Mus musculus Tbc1d30, TBC1 domain family member 30 [Q69ZT9]

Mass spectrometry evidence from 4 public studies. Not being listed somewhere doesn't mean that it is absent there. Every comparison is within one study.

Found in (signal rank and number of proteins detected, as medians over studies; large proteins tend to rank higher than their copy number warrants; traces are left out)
* pancreas	rank 5000 of 7900 (1 study)

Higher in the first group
* wild-type C. rodentium-attached cells (6 dpi) vs uninfected — EpCAM+ colonic epithelial cells sorted from distal colon of C57BL/6 mice — 1.4× (n=3)
* CRM12 C. rodentium-attached cells (6 dpi) vs uninfected — EpCAM+ colonic epithelial cells sorted from distal colon of C57BL/6 mice — 1.4× (n=3)

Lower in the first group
* cerulein-induced acute pancreatitis vs sham — pancreas of mice — 1.6× (n=6)

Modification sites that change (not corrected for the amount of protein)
* S624 phosphorylation (Q69ZT9): pilocarpine-induced status epilepticus vs mock treatment, both 4 h after, diazepam given to both — hippocampus of adult male C57BL/6N mice — 1.3× lower (n=4)
* S688 phosphorylation (Q69ZT9): TrkC D240A;D242A knock-in vs wild type — cortex of 4-6 week-old mice — 1.3× higher (n=4)